## CSLH1 (Cellulose synthase-like protein H1) in Oryza sativa

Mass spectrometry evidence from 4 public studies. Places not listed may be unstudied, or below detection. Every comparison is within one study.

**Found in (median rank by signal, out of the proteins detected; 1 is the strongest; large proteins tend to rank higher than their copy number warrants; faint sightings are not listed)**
- leaf (Oryza sativa with Magnaporthe oryzae); rank 790 of 2300 (1 study)
- seed; rank 2800 of 6000 (1 study)
- leaf; rank 4000 of 6800 (4 studies, 1100 to 4100)

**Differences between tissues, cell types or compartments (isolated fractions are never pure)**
- seed vs leaf [Oryza sativa]: 1.5× higher (n=3)